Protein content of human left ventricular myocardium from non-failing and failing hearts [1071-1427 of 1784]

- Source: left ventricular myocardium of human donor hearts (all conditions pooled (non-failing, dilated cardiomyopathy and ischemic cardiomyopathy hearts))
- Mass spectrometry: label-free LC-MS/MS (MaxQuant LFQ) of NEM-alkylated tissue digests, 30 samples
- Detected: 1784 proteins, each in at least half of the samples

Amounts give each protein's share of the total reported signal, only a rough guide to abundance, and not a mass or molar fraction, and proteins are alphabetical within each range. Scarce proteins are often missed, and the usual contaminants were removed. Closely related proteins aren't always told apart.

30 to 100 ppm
Gene	Protein name
ABAT	4-aminobutyrate aminotransferase, mitochondrial
ACSL3	Fatty acid CoA ligase Acsl3
ADD1	Alpha-adducin
AGRN	Agrin
AGT	Angiotensinogen
AKR1C1/AKR1C2	Aldo-keto reductase family 1 member C1
ANP32A	Acidic leucine-rich nuclear phosphoprotein 32 family member A
AOC3	Amine oxidase [copper-containing] 3
AP2B1	AP-2 complex subunit beta
ATP5MJ	ATP synthase F(0) complex subunit j, mitochondrial
ATPAF2	ATP synthase mitochondrial F1 complex assembly factor 2
BAG2	BAG family molecular chaperone regulator 2
BCKDK	Branched-chain alpha-ketoacid dehydrogenase kinase
CA3	Carbonic anhydrase 3
CD81	CD81 antigen
CDV3	Protein CDV3 homolog
CHMP4B	Charged multivesicular body protein 4b
CLYBL	Citramalyl-CoA lyase, mitochondrial
CMC4	Cx9C motif-containing protein 4
COPS3	COP9 signalosome complex subunit 3
COPS5	COP9 signalosome complex subunit 5
COX7A2L	Cytochrome c oxidase subunit 7A2-like, mitochondrial
CTTN	Src substrate cortactin
CUL4A	Cullin-4A
CYB5A	Cytochrome b5
CYRIB	CYFIP-related Rac1 interactor B
CZIB	CXXC motif containing zinc binding protein
D2HGDH	D-2-hydroxyglutarate dehydrogenase, mitochondrial
DDB1	DNA damage-binding protein 1
DDOST	Dolichyl-diphosphooligosaccharide--protein glycosyltransferase 48 kDa subunit
DDX39B/DDX39A	Spliceosome RNA helicase DDX39B
DHX9	ATP-dependent RNA helicase A
DMAC2L	ATP synthase subunit s, mitochondrial
DNAJA2	DnaJ homolog subfamily A member 2
DYNC1LI1	Cytoplasmic dynein 1 light intermediate chain 1
ECHDC2	Enoyl-CoA hydratase domain-containing protein 2, mitochondrial
EEA1	Early endosome antigen 1
EIF2S1	Eukaryotic translation initiation factor 2 subunit 1
EIF3A	Eukaryotic translation initiation factor 3 subunit A
EIF3C/EIF3CL	Eukaryotic translation initiation factor 3 subunit C
EIF4G2	Eukaryotic translation initiation factor 4 gamma 2
EPDR1	Mammalian ependymin-related protein 1
ERLIN2	Erlin-2
ERP44	Endoplasmic reticulum resident protein 44
ESYT1	Extended synaptotagmin-1
EXOG	Nuclease EXOG, mitochondrial
FAM120A	Constitutive coactivator of PPAR-gamma-like protein 1
FAM98A	Protein FAM98A
FARSA	Phenylalanine--tRNA ligase alpha subunit
FECH	Ferrochelatase, mitochondrial
FITM2	Acyl-coenzyme A diphosphatase FITM2
FLOT2	Flotillin-2
FUBP1	Far upstream element-binding protein 1
GALM	Galactose mutarotase
GFM1	Elongation factor G, mitochondrial
GHITM	Growth hormone-inducible transmembrane protein
HMGCL	Hydroxymethylglutaryl-CoA lyase, mitochondrial
HMOX2	Heme oxygenase 2
HNRNPA3	Heterogeneous nuclear ribonucleoprotein A3
HNRNPL	Heterogeneous nuclear ribonucleoprotein L
HOMER1	Homer protein homolog 1
HPRT1	Hypoxanthine-guanine phosphoribosyltransferase
HRG	Histidine-rich glycoprotein
HSPB8	Heat shock protein beta-8
HUWE1	E3 ubiquitin-protein ligase HUWE1
KANK2	KN motif and ankyrin repeat domain-containing protein 2
KHSRP	Far upstream element-binding protein 2
KLHL41	Kelch-like protein 41
LMAN2	Vesicular integral-membrane protein VIP36
MARS1	Methionine--tRNA ligase, cytoplasmic
MAT2A	S-adenosylmethionine synthase isoform type-2
MMRN2	Multimerin-2
MRPL12	Large ribosomal subunit protein bL12m
MRPL4	Large ribosomal subunit protein uL4m
MRPS22	Small ribosomal subunit protein mS22
MRPS9	Small ribosomal subunit protein uS9m
MTCH1	Mitochondrial carrier homolog 1
MTDH	Protein LYRIC
MTX1	Metaxin-1
MTX2	Metaxin-2
NAE1	NEDD8-activating enzyme E1 regulatory subunit
NAGK	N-acetyl-D-glucosamine kinase
NAPRT	Nicotinate phosphoribosyltransferase
NARS1	Asparagine--tRNA ligase, cytoplasmic
NDUFAF3	NADH dehydrogenase [ubiquinone] 1 alpha subcomplex assembly factor 3
NEK7	Serine/threonine-protein kinase Nek7
NONO	Non-POU domain-containing octamer-binding protein
NPLOC4	Nuclear protein localization protein 4 homolog
NUCB1	Nucleobindin-1
OTUB1	Ubiquitin thioesterase OTUB1
PA2G4	Proliferation-associated protein 2G4
PAK2	Serine/threonine-protein kinase PAK 2
PEA15	Astrocytic phosphoprotein PEA-15
PFDN2	Prefoldin subunit 2
PFDN4	Prefoldin subunit 4
PFKFB2	6-phosphofructo-2-kinase/fructose-2,6-bisphosphatase 2
PGLS	6-phosphogluconolactonase
PLCL1	Inactive phospholipase C-like protein 1
PLPBP	Pyridoxal phosphate homeostasis protein
PNPO	Pyridoxine-5'-phosphate oxidase
PNPT1	Polyribonucleotide nucleotidyltransferase 1, mitochondrial
POSTN	Periostin
PPA1	Inorganic pyrophosphatase
PRKAR2B	cAMP-dependent protein kinase type II-beta regulatory subunit
PSME2	Proteasome activator complex subunit 2
PTGR1	Prostaglandin reductase 1
PTGR3	Prostaglandin reductase 3
PTMA	Prothymosin alpha
PXN	Paxillin
RAB5B	Ras-related protein Rab-5B
RNPEP	Aminopeptidase B
RPL19	Large ribosomal subunit protein eL19
RPL31	Large ribosomal subunit protein eL31
RPS10/RPS10P5	Small ribosomal subunit protein eS10
RPS25	Small ribosomal subunit protein eS25
RRAS2	Ras-related protein R-Ras2
RTN4IP1	NAD(P)H oxidoreductase RTN4IP1, mitochondrial
RUVBL1	RuvB-like 1
S100A13	Protein S100-A13
SCARB2	Lysosome membrane protein 2
SCCPDH	Saccharopine dehydrogenase-like oxidoreductase
SCFD1	Sec1 family domain-containing protein 1
SFXN3	Sideroflexin-3
SIRT3	NAD-dependent protein deacetylase sirtuin-3, mitochondrial
SLC25A24	Mitochondrial adenyl nucleotide antiporter SLC25A24
SLC25A46	Mitochondrial outer membrane protein SLC25A46
SPATA20	Spermatogenesis-associated protein 20
SQOR	Sulfide:quinone oxidoreductase, mitochondrial
SRSF1	Serine/arginine-rich splicing factor 1
SSR4	Translocon-associated protein subunit delta
SUN2	SUN domain-containing protein 2
SUPV3L1	ATP-dependent RNA helicase SUPV3L1, mitochondrial
SYNCRIP	Heterogeneous nuclear ribonucleoprotein Q
TAF15	TATA-binding protein-associated factor 2N
TBRG4	FAST kinase domain-containing protein 4
TMEM205	Transmembrane protein 205
TOLLIP	Toll-interacting protein
TUBA1A	Tubulin alpha-1A chain
TUBB4A	Tubulin beta-4A chain
UBA3	NEDD8-activating enzyme E1 catalytic subunit
UFD1	Ubiquitin recognition factor in ER-associated degradation protein 1
VAPA	Vesicle-associated membrane protein-associated protein A
VWF	von Willebrand factor
XPNPEP3	Xaa-Pro aminopeptidase 3

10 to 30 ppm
Gene	Description
ABHD16A	Phosphatidylserine lipase ABHD16A
ABI3BP	Target of Nesh-SH3
ACSF2	Medium-chain acyl-CoA ligase ACSF2, mitochondrial
ADD3	Gamma-adducin
ADPRS	ADP-ribosylhydrolase ARH3
AKAP12	A-kinase anchor protein 12
AKAP13	A-kinase anchor protein 13
ALDH1L1	Cytosolic 10-formyltetrahydrofolate dehydrogenase
APMAP	Adipocyte plasma membrane-associated protein
ARMC10	Armadillo repeat-containing protein 10
ARMCX2	Armadillo repeat-containing X-linked protein 2
ASS1	Argininosuccinate synthase
ATAD1	Outer mitochondrial transmembrane helix translocase
ATP6V1H	V-type proton ATPase subunit H
BAG6	Large proline-rich protein BAG6
BLVRA	Biliverdin reductase A
BPNT1	3'(2'),5'-bisphosphate nucleotidase 1
CAPZA1	F-actin-capping protein subunit alpha-1
CAVIN3	Caveolae-associated protein 3
CBR4	3-oxoacyl-[acyl-carrier-protein] reductase
CHP1	Calcineurin B homologous protein 1
CKAP5	Cytoskeleton-associated protein 5
CLASP1	CLIP-associating protein 1
CLIC5	Chloride intracellular channel protein 5
CLIP1	CAP-Gly domain-containing linker protein 1
CNN3	Calponin-3
COA6	Cytochrome c oxidase assembly factor 6 homolog
COL14A1	Collagen alpha-1(XIV) chain
COPA	Coatomer subunit alpha
COPB2	Coatomer subunit beta'
COPG1	Coatomer subunit gamma-1
COPS7A	COP9 signalosome complex subunit 7a
COPS8	COP9 signalosome complex subunit 8
COPZ1	Coatomer subunit zeta-1
CORO1B	Coronin-1B
CPVL	Probable serine carboxypeptidase CPVL
CRK	Adapter molecule crk
CSDE1	Cold shock domain-containing protein E1
CSRP1	Cysteine and glycine-rich protein 1
CUL3	Cullin-3
CUTA	Protein CutA
DBNL	Drebrin-like protein
DHRS7	Dehydrogenase/reductase SDR family member 7
DHTKD1	2-oxoadipate dehydrogenase complex component E1
DNAJA4	DnaJ homolog subfamily A member 4
DPP3	Dipeptidyl peptidase 3
DSC2	Desmocollin-2
DST	Dystonin
DYNC1I1	Cytoplasmic dynein 1 intermediate chain 1
DYNC1LI2	Cytoplasmic dynein 1 light intermediate chain 2
EARS2	Nondiscriminating glutamyl-tRNA synthetase EARS2, mitochondrial
EFEMP1	EGF-containing fibulin-like extracellular matrix protein 1
EFHD1	EF-hand domain-containing protein D1
EIF3E	Eukaryotic translation initiation factor 3 subunit E
EIF3F	Eukaryotic translation initiation factor 3 subunit F
EIF4H	Eukaryotic translation initiation factor 4H
EIF5A	Eukaryotic translation initiation factor 5A-1
EML1	Echinoderm microtubule-associated protein-like 1
EPB41L2	Band 4.1-like protein 2
EPM2A	Laforin
EPN1	Epsin-1
EPS15L1	Epidermal growth factor receptor substrate 15-like 1
ERAP1	Endoplasmic reticulum aminopeptidase 1
ESYT2	Extended synaptotagmin-2
FAHD2A/FAHD2B	Oxaloacetate tautomerase FAHD2A, mitochondrial
FLII	Protein flightless-1 homolog
FXR2	RNA-binding protein FXR2
G3BP1	Ras GTPase-activating protein-binding protein 1
GALK1	Galactokinase
GARS1	Glycine--tRNA ligase
GART	Trifunctional purine biosynthetic protein adenosine-3
GFER	FAD-linked sulfhydryl oxidase ALR
GLOD4	Glyoxalase domain-containing protein 4
GLS	Glutaminase kidney isoform, mitochondrial
GNA11	Guanine nucleotide-binding protein subunit alpha-11
GNG7	Guanine nucleotide-binding protein G(I)/G(S)/G(O) subunit gamma-7
GOLGB1	Golgin subfamily B member 1
GPD1	Glycerol-3-phosphate dehydrogenase [NAD(+)], cytoplasmic
GRB2	Growth factor receptor-bound protein 2
HARS1	Histidine--tRNA ligase, cytoplasmic
HDGF	Hepatoma-derived growth factor
HEBP1	Heme-binding protein 1
HLA-A	HLA class I histocompatibility antigen, A alpha chain
HNRNPR	Heterogeneous nuclear ribonucleoprotein R
HSD17B8	(3R)-3-hydroxyacyl-CoA dehydrogenase
HSPA4L	Heat shock 70 kDa protein 4L
HSPB3	Heat shock protein beta-3
HTRA2	Serine protease HTRA2, mitochondrial
IAH1	Isoamyl acetate-hydrolyzing esterase 1 homolog
IARS1	Isoleucine--tRNA ligase, cytoplasmic
IDE	Insulin-degrading enzyme
IGHM	Immunoglobulin heavy constant mu
ILF2	Interleukin enhancer-binding factor 2
INPP4B	Inositol polyphosphate 4-phosphatase type II
ISOC2	Isochorismatase domain-containing protein 2
ITGA6	Integrin alpha-6
LARS1	Leucine--tRNA ligase, cytoplasmic
LIMS1	LIM and senescent cell antigen-like-containing domain protein 1
LRRFIP2	Leucine-rich repeat flightless-interacting protein 2
LTBP2	Latent-transforming growth factor beta-binding protein 2
MAP1A	Microtubule-associated protein 1A
MAP7D1	MAP7 domain-containing protein 1
MAPRE1	Microtubule-associated protein RP/EB family member 1
MARCKS	Myristoylated alanine-rich C-kinase substrate
MECR	Enoyl-[acyl-carrier-protein] reductase, mitochondrial
MMAB	Corrinoid adenosyltransferase MMAB
MRPL50	Large ribosomal subunit protein mL50
MRPS18B	Small ribosomal subunit protein mS40
MRPS23	Small ribosomal subunit protein mS23
MRPS27	Small ribosomal subunit protein mS27
MTUS2	Microtubule-associated tumor suppressor candidate 2
NCAM1	Neural cell adhesion molecule 1
NDUFAF4	NADH dehydrogenase [ubiquinone] 1 alpha subcomplex assembly factor 4
NENF	Neudesin
NFU1	NFU1 iron-sulfur cluster scaffold homolog, mitochondrial
NHERF2	Na(+)/H(+) exchange regulatory cofactor NHE-RF2
NUDC	Nuclear migration protein nudC
OSBP	Oxysterol-binding protein 1
OXSM	3-oxoacyl-[acyl-carrier-protein] synthase, mitochondrial
PACSIN2	Protein kinase C and casein kinase substrate in neurons protein 2
PAFAH1B1	Platelet-activating factor acetylhydrolase IB subunit beta
PAICS	Bifunctional phosphoribosylaminoimidazole carboxylase/phosphoribosylaminoimidazole succinocarboxamide synthetase
PARP1	Poly [ADP-ribose] polymerase 1
PBXIP1	Pre-B-cell leukemia transcription factor-interacting protein 1
PCYT2	Ethanolamine-phosphate cytidylyltransferase
PDLIM7	PDZ and LIM domain protein 7
PDPR	Pyruvate dehydrogenase phosphatase regulatory subunit, mitochondrial
PDXP	Chronophin
PGP	Glycerol-3-phosphate phosphatase
PHKB	Phosphorylase b kinase regulatory subunit beta
PHKG1	Phosphorylase b kinase gamma catalytic chain, skeletal muscle/heart isoform
PICALM	Phosphatidylinositol-binding clathrin assembly protein
PITPNA	Phosphatidylinositol transfer protein alpha isoform
PLAA	Phospholipase A-2-activating protein
PLCXD3	PI-PLC X domain-containing protein 3
PLG	Plasminogen
PPFIBP1	Liprin-beta-1
PPIL1	Peptidyl-prolyl cis-trans isomerase-like 1
PPIL3	Peptidyl-prolyl cis-trans isomerase-like 3
PPP1R12A	Protein phosphatase 1 regulatory subunit 12A
PPP2R5D	Serine/threonine-protein phosphatase 2A 56 kDa regulatory subunit delta isoform
PPP3CA	Protein phosphatase 3 catalytic subunit alpha
PREP	Prolyl endopeptidase
PRKG1	cGMP-dependent protein kinase 1
PRMT5	Protein arginine N-methyltransferase 5
PRUNE1	Exopolyphosphatase PRUNE1
PSMB5	Proteasome subunit beta type-5
PSMD5	26S proteasome non-ATPase regulatory subunit 5
PSMD8	26S proteasome non-ATPase regulatory subunit 8
PTPA	Serine/threonine-protein phosphatase 2A activator
PTPN11	Tyrosine-protein phosphatase non-receptor type 11
PUDP	Pseudouridine-5'-phosphatase
PXDN	Peroxidasin homolog
REEP5	Receptor expression-enhancing protein 5
RPL10A	Large ribosomal subunit protein uL1
RPL3	Large ribosomal subunit protein uL3
RPL3L	Ribosomal protein uL3-like
RPL7A	Large ribosomal subunit protein eL8
RPLP1	Large ribosomal subunit protein P1
RPS13	Small ribosomal subunit protein uS15
RPS17	Small ribosomal subunit protein eS17
RPS6	Small ribosomal subunit protein eS6
RTN4	Reticulon-4
RUVBL2	RuvB-like 2
SAMHD1	Deoxynucleoside triphosphate triphosphohydrolase SAMHD1
SDR39U1	Epimerase family protein SDR39U1
SEPTIN11	Septin-11
SEPTIN9	Septin-9
SERPINF2	Alpha-2-antiplasmin
SET	Protein SET
SGCA	Alpha-sarcoglycan
SKP1	S-phase kinase-associated protein 1
SLC2A4	Solute carrier family 2, facilitated glucose transporter member 4
SPHKAP	A-kinase anchor protein SPHKAP
SPRYD4	SPRY domain-containing protein 4
SRSF3	Serine/arginine-rich splicing factor 3
SSPN	Sarcospan
STBD1	Starch-binding domain-containing protein 1
STING1	Stimulator of interferon genes protein
STRN	Striatin
STRN3	Striatin-3
STT3B	Dolichyl-diphosphooligosaccharide--protein glycosyltransferase subunit STT3B
STX7	Syntaxin-7
SUGT1	Protein SGT1 homolog
TANGO2	Transport and Golgi organization protein 2 homolog
TARDBP	TAR DNA-binding protein 43
TATDN1	Deoxyribonuclease TATDN1
TBC1D4	TBC1 domain family member 4
TBCB	Tubulin-folding cofactor B
THBS1	Thrombospondin-1
THNSL1	Threonine synthase-like 1
TIMMDC1	Complex I assembly factor TIMMDC1, mitochondrial
TMED10	Transmembrane emp24 domain-containing protein 10
TMEM43	Transmembrane protein 43
TMLHE	Trimethyllysine dioxygenase, mitochondrial
TOMM40	Mitochondrial import receptor subunit TOM40 homolog
TPP2	Tripeptidyl-peptidase 2
TSFM	Elongation factor Ts, mitochondrial
TSG101	Tumor susceptibility gene 101 protein
TYMP	Thymidine phosphorylase
UBE2K	Ubiquitin-conjugating enzyme E2 K
UBXN1	UBX domain-containing protein 1
UFL1	E3 UFM1-protein ligase 1
UQCC2	Ubiquinol-cytochrome c reductase complex assembly factor 2
USP10	Ubiquitin carboxyl-terminal hydrolase 10
USP9X	Ubiquitin carboxyl-terminal hydrolase 9X
UTRN	Utrophin
VPS26A	Vacuolar protein sorting-associated protein 26A
VTA1	Vacuolar protein sorting-associated protein VTA1 homolog
WBP2	WW domain-binding protein 2
WFS1	Wolframin
XRCC5	X-ray repair cross-complementing protein 5
YAP1	Transcriptional coactivator YAP1